KPNA1 (Importin subunit alpha-5) in Gallus gallus [Q5ZML1]

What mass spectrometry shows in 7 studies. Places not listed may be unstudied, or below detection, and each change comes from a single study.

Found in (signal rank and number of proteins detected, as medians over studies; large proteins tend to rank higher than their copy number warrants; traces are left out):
* liver	no. 1900 of 5300 (1 study)
* midbrain	no. 2200 of 5800 (1 study)
* DT40 cells	no. 2100 of 5100 (2 studies, 1400 to 2900)
* DF-1 cells	no. 1900 of 2800 (1 study)
* chondrogenic micromass culture	no. 3100 of 5900 (1 study)
* brain	no. 3400 of 6300 (1 study)